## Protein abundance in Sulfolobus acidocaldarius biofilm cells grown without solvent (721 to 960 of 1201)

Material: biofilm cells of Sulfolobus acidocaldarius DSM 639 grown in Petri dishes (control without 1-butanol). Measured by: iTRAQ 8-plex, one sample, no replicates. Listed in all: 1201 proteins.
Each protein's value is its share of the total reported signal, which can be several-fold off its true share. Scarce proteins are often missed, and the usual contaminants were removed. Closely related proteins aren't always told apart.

UTP-glucose-1-phosphate uridylyltransferase (Saci_1199) [Q4J9I2]: 0.031%; Large ribosomal subunit protein eL37 (rpl37e) [Q4JAZ9]: 0.031%; Serine--tRNA ligase (serS) [Q4J8I4]: 0.031%; biotin attachment protein (Saci_0308) [Q4JBV5]: 0.031%; Lrp/AsnC family transcriptional regulator (Saci_2040) [Q4J796]: 0.031%; DNA polymerase 1 (dpo1) [P95690]: 0.031%; ABC transport system, extracellular solute-binding protein, family 5 (Saci_1760) [Q4J816]: 0.031%; aconitate hydratase A (Saci_1214) [Q4J9H0]: 0.031%; Large ribosomal subunit protein eL39 (rpl39e) [P13005]: 0.031%; Coenzyme PQQ synthesis protein D (Saci_0974) [Q4JA44]: 0.03%; DUF424 domain-containing protein (Saci_0960) [Q4JA58]: 0.03%; DNA-directed RNA polymerase subunit Rpo8 (rpo8) [Q4JAY4]: 0.03%; Trehalase 1 (treH1) [Q4J7W0]: 0.03%; Orotidine-5'-phosphate decarboxylase (Saci_1598) [F2Z6G3]: 0.03%; GMP synthase [glutamine-hydrolyzing] subunit A (guaAA) [Q8X239]: 0.029%; S-adenosyl-L-methionine-dependent methyltransferase (Saci_1030) [Q4JA03]: 0.029%; Rieske Fe-S protein (Saci_2261) [F2Z628]: 0.029%; HTH DNA-binding domain-containing protein (Saci_1192) [Q4J9J1]: 0.029%; glycine dehydrogenase (aminomethyl-transferring), subunit 1 (Saci_1381) [Q4J916]: 0.029%; HIT family hydrolase (Saci_1032) [Q4JA00]: 0.029%; methionyl aminopeptidase (Saci_1513) [Q4J8P6]: 0.029%; MBP-like transcription factor (Saci_0655) [Q4JAZ0]: 0.029%; deoxyribodipyrimidine photo-lyase (Saci_1227) [Q4J9F6]: 0.029%; 3-hydroxypropionate dehydrogenase (NADP+) (Saci_1623) [Q4J8E5]: 0.029%; 50S ribosomal protein L37Ae (Saci_0608) [Q4JB29]: 0.029%; Xanthine dehydrogenase maturation factor, XdhC family (Saci_1021) [Q4J9Z6]: 0.028%; Putative pterin-4-alpha-carbinolamine dehydratase (Saci_2299) [Q4J6J6]: 0.028%.
GTP cyclohydrolase 1 (folE) [Q4J8S2]: 0.028%; Large ribosomal subunit protein eL31 (rpl31e) [P38618]: 0.027%; NADH-FMN oxidoreductase RutF, flavin reductase (DIM6/NTAB) family (Saci_1722) [Q4J849]: 0.027%; CRISPR assocaited protein, possible subunit of Type III-A effector complex (Saci_1897) [Q4J7N1]: 0.027%; CBS domain-containing protein (Saci_0288) [Q4JBX5]: 0.027%; tRNA (guanine37-N1)- methyltransferase (Saci_0559) [Q4JB75]: 0.027%; Conserved protein (Saci_1560) [Q4J8K6]: 0.027%; Universal stress protein A (Saci_1640) [Q4J8D1]: 0.027%; Cytochrome b558/566 subunit A (cbsA) [O54088]: 0.027%; prephenate dehydrogenase (NADP+) (Saci_0182) [Q4JC78]: 0.027%; ribokinase (Saci_0553) [Q4JB81]: 0.027%; Uridylate kinase (pyrH) [Q4J986]: 0.026%; ABC-type multidrug transport system, ATPase component (Saci_2305) [Q4J6J0]: 0.026%; DNA-directed DNA polymerase (Saci_0074) [Q4JCH8]: 0.026%; dCTP deaminase (dcd) [Q4JAM0]: 0.026%; inositol-phosphate phosphatase (Saci_0930) [Q4JA88]: 0.026%; Conserved protein (Saci_0912) [Q4JAA5]: 0.026%; Conserved protein (Saci_0857) [Q4JAF5]: 0.026%; [LysW]-aminoadipate/[LysW]-glutamate kinase (lysZ) [Q4JAQ2]: 0.026%; TRASH/YHS-like protein, metallochaperone (Saci_0873) [Q4JAE1]: 0.026%; S-adenosyl-L-methionine hydroxide adenosyltransferase (Saci_0719) [Q4JAT1]: 0.026%; Conserved protein (Saci_0150) [Q4JCA8]: 0.026%; DNA-directed RNA polymerase subunit RPABC4 (Saci_0835) [Q4JAH7]: 0.026%; phosphoglycerate mutase (2,3-diphosphoglycerate-dependent) (Saci_0043) [Q4JCK6]: 0.025%; 7,8-dihydro-6-hydroxymethylpterin dimethyltransferase (Saci_0703) [Q4JAU6]: 0.025%; CBS domain-containing protein (Saci_1207) [Q4J9H7]: 0.025%; glutamine synthetase (Saci_2141) [Q4J6Z7]: 0.025%.
Arc-type ribbon-helix-helix protein (Saci_2029) [Q4J7A6]: 0.025%; Haem oxygenase-like, multi-helical protein (Saci_2283) [Q4J6L2]: 0.025%; 50S ribosomal protein L40e (Saci_0766) [Q4JAP0]: 0.025%; NH(3)-dependent NAD(+) synthetase (nadE) [Q4JCP0]: 0.025%; Dihydropteroate synthase (Saci_0932) [Q4JA86]: 0.025%; riboflavin synthase (Saci_0821) [Q4JAJ1]: 0.025%; molybdopterin molybdotransferase (Saci_0106) [Q4JCE8]: 0.024%; Flap endonuclease 1 (fen) [Q4JAN1]: 0.024%; purine transporter permease, AzgA family (Saci_1701) [Q4J876]: 0.024%; DUF1028 domain-containing N-terminal nucleophile hydrolase (Saci_1727) [Q4J854]: 0.024%; non-specific serine/threonine protein kinase (Saci_1041) [Q4J9X9]: 0.024%; Stomatin-like protein, Membrane protease subunit (Saci_2332) [Q4J6G5]: 0.024%; Aldose 1-/Glucose-6-phosphate 1-epimerase (Saci_2185) [Q4J6W0]: 0.024%; Xylose/arabinose-binding protein XylF (xylF) [Q4J710]: 0.023%; Sterol carrier protein (Saci_2219) [Q4J6S6]: 0.023%; Thioredoxin (TrxA-1) (Saci_1485) [Q4J8R7]: 0.023%; CopG family transcriptional regulator (Saci_0035) [Q4JCL4]: 0.023%; Phosphodiesterase of AP superfamily (Saci_0782) [Q4JAM4]: 0.023%; DNA protection during starvation protein (Saci_1821) [Q4J7V2]: 0.023%; CRISPR-Cas system related protein, RAMP superfamily Cas7 group (Saci_1874) [Q4J7Q2]: 0.022%; DsrEFH-like family protein (Saci_0337) [Q4JBS6]: 0.022%; Zn-dependent oxidoreductase (Saci_1506) [Q4J8Q3]: 0.022%; NADH:ubiquinone reductase (H+-translocating) (Saci_1255) [Q4J9C9]: 0.022%; 3-oxoacyl-[acyl-carrier-protein] reductase (Saci_1965) [Q4J7G3]: 0.022%; Winged helix-like transcriptional regulator (Saci_0482) [Q4JBE1]: 0.022%; Conserved protein (Saci_0438) [Q4JBH9]: 0.022%; acetolactate synthase (Saci_1561) [Q4J8K7]: 0.022%.
Large ribosomal subunit protein uL23 (rpl23) [Q4JB42]: 0.022%; Large ribosomal subunit protein eL34 (rpl34e) [O05981]: 0.022%; archaeal flagellar ATPase (Saci_1494) [Q4J8S4]: 0.022%; histone deacetylase (Saci_0213) [Q4JC47]: 0.022%; 3-dehydroquinate synthase (aroB) [Q4JC76]: 0.022%; DNA-binding protein (Saci_2291) [Q4J6K1]: 0.021%; thioredoxin (Saci_0041) [Q4JCK8]: 0.021%; Imidazolonepropionase or related amidohydrolase (Saci_1781) [Q4J7Z4]: 0.021%; Translation initiation factor 2 subunit beta (eif2b) [Q4JA57]: 0.021%; Riboflavin kinase (ribK) [Q4J963]: 0.021%; Metalloprotease TldD/PmbA superfamily (Saci_1639) [Q4J8D2]: 0.021%; NUDIX domain-containing hydrolase (Saci_0550) [Q4JB83]: 0.021%; DNA-directed RNA polymerase subunit Rpo6 (rpo6) [P39463]: 0.021%; Glycerol-1-phosphate dehydrogenase [NAD(P)+] (egsA) [Q4JB01]: 0.021%; Quinol oxidase subunit 2 (soxA) [P39479]: 0.021%; Ribose-phosphate pyrophosphokinase (prs) [Q4J9A6]: 0.021%; ABC-type multidrug transport system, ATPase component (Saci_1296) [Q4J993]: 0.021%; Predicted RNA-binding protein, contains PUA domain (Saci_1010) [Q4JA10]: 0.021%; Fe-S-cluster-containing dehydrogenase component (Saci_2249) [Q4J6P6]: 0.021%; Ketol-acid reductoisomerase (NADP(+)) (ilvC) [Q4J8K9]: 0.021%; PIN domain containing protein, often a toxin of type II toxin-antitoxin systems (Saci_1813) [Q4J7W2]: 0.021%; Signal recognition particle 54 kDa protein (srp54) [O07853]: 0.021%; ribokinase (Saci_0272) [Q4JBZ1]: 0.021%; alkylglycerone-phosphate synthase (Saci_1188) [Q4J9J5]: 0.021%; CBS domain protein (Saci_0416) [Q4JBJ8]: 0.021%; ATP-dependent helicase Lhr-Core (Saci_1500) [Q4J8R1]: 0.021%; Conserved Archaeal protein (Saci_1237) [Q4J9E7]: 0.02%.
3-hydroxypropionyl-CoA dehydratase (Saci_1633) [Q4J8D5]: 0.02%; Phosphoribosylaminoimidazole-succinocarboxamide synthase (purC) [Q4J8G0]: 0.02%; DsrE/DsrF-like protein (Saci_0332) [Q4JBT1]: 0.02%; Chromatin protein Cren7 (creN7) [Q4J985]: 0.02%; dTDP-glucose 4,6-dehydratase (Saci_1704) [Q4J870]: 0.02%; acylaminoacyl-peptidase (Saci_1679) [Q4J892]: 0.02%; Nascent polypeptide-associated complex protein (nac) [Q4J6D8]: 0.02%; Glutamine receptor DNA-binding transcriptional regulator (Saci_2136) [Q4J717]: 0.02%; S-adenosyl-L-methionine-dependent methyltransferase (Saci_1918) [Q4J7L0]: 0.02%; Conserved protein (Saci_1590) [F2Z692]: 0.02%; Ribonuclease Z (rnz) [Q4J9A4]: 0.02%; Ribosome-interacting GTPase 1 (Saci_0957) [Q4JA61]: 0.02%; Phosphoglycolate phosphatase (Saci_0016) [Q4JCN3]: 0.02%; ABC-type oligopeptide transport system, ATPase component (Saci_1764) [Q4J811]: 0.02%; Putative ATP-NAD kinase (Saci_1406) [Q4J8Z6]: 0.02%; Acetoacetate decarboxylase (Saci_1155) [Q4J9M8]: 0.019%; Uncharacterized protein (Saci_1449) [Q4J8V7]: 0.019%; alpha-amylase (Saci_1200) [Q4J9I4]: 0.019%; Conserved protein (Saci_0203) [Q4JC57]: 0.019%; 4-aminobutyrate-pyruvate transaminase (Saci_2137) [Q4J715]: 0.019%; cysteine synthase (Saci_1475) [Q4J8T4]: 0.019%; Archaeal/vacuolar-type H+-ATPase subunit C (Saci_0846) [Q4JAG6]: 0.019%; Chorismate synthase (aroC) [Q4JC74]: 0.019%; CoB-CoM heterodisulfide reductase subunit B (Saci_0325) [Q4JBT8]: 0.019%; Peptidyl-tRNA hydrolase (pth) [Q877G5]: 0.019%; DUF2286 domain-containing protein (Saci_1538) [Q4J8M9]: 0.019%; aryldialkylphosphatase (Saci_2140) [Q4J6Z8]: 0.019%.
Phosphoribosylformylglycinamidine synthase subunit PurL (purL) [Q4J8F8]: 0.019%; Glyceraldehyde dehydrogenase small chain (cutC) [Q4J6M5]: 0.019%; 2-polyprenylphenol hydroxylase (Saci_1594) [Q4J8H4]: 0.019%; Protein Saci_0792 (Saci_0792) [Q4JAL7]: 0.019%; Antitoxin protein, MazE family (Saci_1448) [Q4J8V8]: 0.019%; ABC transporter ATP-binding protein (Saci_0279) [Q4JBY4]: 0.019%; NAD kinase (Saci_0027) [Q4JCM2]: 0.019%; phosphoribosylamine-glycine ligase (Saci_1613) [Q4J8F4]: 0.019%; HAD family phosphatase (Saci_0094) [Q4JCF8]: 0.019%; DNA double-strand break repair nuclease NurA (nurA) [F2Z6F6]: 0.019%; chlorite dismutase (Saci_0012) [Q4JCN7]: 0.019%; rRNA small subunit pseudouridine methyltransferase Nep1 (Saci_0034) [Q4JCL5]: 0.019%; Elongation factor 1-beta (ef1b) [Q4JAN4]: 0.019%; Transcription elongation factor Spt5 (spt5) [P27341]: 0.019%; Conserved protein (Saci_1655) [Q4J8B6]: 0.018%; HTH domain containing transcriptional regulator (Saci_1399) [Q4J8Z8]: 0.018%; Transcriptional regulator containing HTH domain, ArsR family (Saci_1710) [Q4J865]: 0.018%; 4-hydroxy-tetrahydrodipicolinate synthase (Saci_0162) [Q4JC96]: 0.018%; Transcriptional regulator, PadR family (Saci_0501) [Q4JBC2]: 0.018%; Conserved protein (Saci_0984) [Q4JA35]: 0.018%; lipoate-protein ligase (Saci_0351) [Q4JBR2]: 0.018%; Antitoxin (DNA-binding domain) of toxin-antitoxin stability system (Saci_1616) [Q4J8F2]: 0.018%; Cytochrome b (soxC) [P39480]: 0.018%; DNA/RNA-binding protein Alba 2 (Saci_1321) [Q4J974]: 0.018%; type II secretion system protein F (Saci_2318) [Q4J6H8]: 0.018%; 4-alpha-D-{(1->4)-alpha-D-glucano}trehalose trehalohydrolase (Saci_1440) [F2Z6C5]: 0.018%; PadR family transcriptional regulator (Saci_2352) [Q4J6E8]: 0.018%.
Glycosyl transferase family 1 (Saci_1922) [Q4J7K6]: 0.018%; DUF35 OB-fold domain containing protein, nucleic acid binding (Saci_2230) [Q4J6R5]: 0.018%; Hemerythrin HHE cation binding domain containing protein (Saci_1752) [Q4J823]: 0.018%; caldariellaquinol oxidase (H+-transporting) (Saci_0097) [Q4JCF7]: 0.018%; Extracellular solute-binding protein with Ig-fold domain (Saci_1737) [Q4J838]: 0.018%; nucleotidyltransferase (Saci_0765) [Q4JAP1]: 0.018%; ATPase involved in chromosome partitioning, ParA family (Saci_1050) [Q4J9X4]: 0.017%; NAD(P)/FAD-dependent oxidoreductase (Saci_0991) [Q4JA28]: 0.017%; Conserved protein (Saci_1591) [F2Z6E5]: 0.017%; Predicted butyrate kinase (Saci_0463) [Q4JBF6]: 0.017%; Adenosine specific kinase (Saci_1629) [Q4J8D7]: 0.017%; tRNA N6-adenosine threonylcarbamoyltransferase (kae1) [Q4JAG1]: 0.017%; ABC-type multidrug transport system, ATPase component (Saci_2302) [Q4J6J3]: 0.017%; Uncharacterized protein (Saci_1039) [Q4J9Y3]: 0.017%; Indole-3-glycerol phosphate synthase (trpC) [Q4J8X3]: 0.017%; maltose-transporting ATPase (Saci_1166) [Q4J9L5]: 0.017%; Transcription elongation factor 1 (Saci_0727) [Q4JAS4]: 0.017%; Kef-type K+ transport system, predicted NAD-binding component (Saci_2186) [Q4J6V9]: 0.017%; Uncharacterized protein (Saci_2006) [Q4J7C1]: 0.017%; molybdopterin oxidoreductase (Saci_0363) [Q4JBQ0]: 0.017%; Conserved protein (Saci_1271) [Q4J9B6]: 0.017%; DUF35 OB-fold domain containing protein, nucleic acid binding (Saci_2231) [Q4J6R4]: 0.017%; Glycosyltransferase (Saci_1249) [Q4J9D6]: 0.017%; Uncharacterized protein (Saci_1815) [Q4J7W1]: 0.016%; anthranilate synthase, component II (Saci_1426) [Q4J8X4]: 0.016%; Oligoribonuclease NrnB or cAMP/cGMP phosphodiesterase, DHH superfamily (Saci_0542) [Q4JB91]: 0.016%; ABC-type multidrug transport system, ATPase component (Saci_1006) [Q4JA16]: 0.016%.
Arabinonate dehydratase (Saci_1967) [Q4J7G1]: 0.016%; Translation initiation factor 6 (eif6) [P38619]: 0.016%; Maltose-binding periplasmic protein (Saci_1165) [Q4J9L8]: 0.016%; D-amino acid dehydrogenase (quinone) (Saci_1654) [Q4J8B7]: 0.016%; CBS domain-containing protein (Saci_1167) [Q4J9L7]: 0.016%; 2,5-dioxovalerate dehydrogenase (Saci_1938) [Q4J7I8]: 0.016%; 5-oxoprolinase (ATP-hydrolysing), subunit A (Saci_2041) [Q4J794]: 0.016%; ArsR family transcriptional regulator (Saci_0800) [Q4JAK9]: 0.016%; putative muconolactone delta-isomerase (Saci_0303) [Q4JBW0]: 0.016%; Glutamyl-tRNA(Gln) amidotransferase subunit D (gatD) [Q4J955]: 0.016%; Transcriptional regulator of GntR family (Saci_1229) [Q4J9F5]: 0.016%; Putative antitoxin Saci_0468 (Saci_0468) [Q4JBF2]: 0.016%; Membrane protease subunit, stomatin/prohibitin homolog (Saci_1749) [Q4J827]: 0.016%; TPR repeats containing protein (Saci_2026) [Q4J7A9]: 0.015%; exoribonuclease H (Saci_1721) [Q4J850]: 0.015%; RecB-nuclease fused to coiled-coil domain (Saci_1867) [Q4J7Q8]: 0.015%; tRNA U54 and U55 pseudouridine synthase Pus10 (Saci_1309) [Q4J983]: 0.015%; Conserved conjugative plasmid protein (Saci_0500) [Q4JBC3]: 0.015%; tRNA pseudouridine55 synthase B (Saci_0811) [Q4JAK0]: 0.015%; HAD-like magnesium-dependent phosphatase (Saci_1562) [Q4J8K5]: 0.015%; 5' to 3' exodeoxyribonuclease (nucleoside 3'-phosphate-forming) (Saci_0274) [Q4JBY9]: 0.015%; Predicted glutamine amidotransferase (Saci_1847) [Q4J7S8]: 0.015%; anthranilate synthase, component I (Saci_1425) [Q4J8X5]: 0.015%; long-chain-fatty-acid-CoA ligase (Saci_2148) [Q4J6Y9]: 0.015%; aldehyde dehydrogenase (NADP+) (Saci_1857) [Q4J7R8]: 0.015%; RHH/CopG DNA binding protein (Saci_1882) [Q4J7P4]: 0.015%; 3,4-dihydroxy-2- butanone-4- phosphate synthase (Saci_0822) [Q4JAJ0]: 0.015%.
short-chain alcohol dehydrogenase (Saci_1232) [Q4J9F2]: 0.015%; glycolate dehydrogenase (Saci_1885) [Q4J7P1]: 0.015%; NUDIX domain-containing hydrolase (Saci_0153) [Q4JCA5]: 0.015%; Conserved protein (Saci_0987) [Q4JA32]: 0.015%; Protein containing potental lipid transfer domain, START superfamily (Saci_1031) [Q4JA02]: 0.014%; Rieske Fe-S protein (Saci_1860) [Q4J7R4]: 0.014%; DUF1512 domain-containing protein (Saci_1514) [Q4J8P3]: 0.014%; UDP-glucose 4-epimerase (Saci_0761) [Q4JAP3]: 0.014%; TRASH/YHS-like protein, metallochaperone (Saci_0915) [Q4JAA2]: 0.014%; CRISPR associated protein, RAMP family Cas5 group (Saci_1873) [Q4J7Q3]: 0.014%; GTPase subunit of restriction endonuclease (Saci_1989) [Q4J7E0]: 0.014%; aerobic carbon monoxide dehydrogenase, medium chain (Saci_2246) [Q4J6P9]: 0.014%; Amino acid/polyamine transporter (Saci_0432) [Q4JBI5]: 0.014%; NurA domain-containing protein (Saci_0473) [Q4JBF0]: 0.014%; putative amino-acid N-acetyltransferase (Saci_0070) [Q4JCI2]: 0.014%; DNA-directed RNA polymerase, subunit M (Saci_1587) [F2Z6H0]: 0.014%; acetyl-CoA C-acyltransferase (Saci_1968) [Q4J7G0]: 0.014%; S-methyl-5'-thioadenosine deaminase (Saci_0888) [Q4JAC7]: 0.014%; Glutamine--fructose-6-phosphate aminotransferase [isomerizing] (glmS) [Q4J6D9]: 0.014%; Crossover junction endodeoxyribonuclease Hjc (hjc) [Q4J8L0]: 0.014%; tRNAIle2-agmatinylcytidine synthase (Saci_0732) [Q4JAR9]: 0.014%; thioredoxin-disulfide reductase (Saci_1169) [Q4J9L4]: 0.014%; Conserved protein (Saci_1404) [Q4J8Z4]: 0.014%; Probable glycine cleavage system H protein 3 (gcvH3) [Q4JBR4]: 0.014%.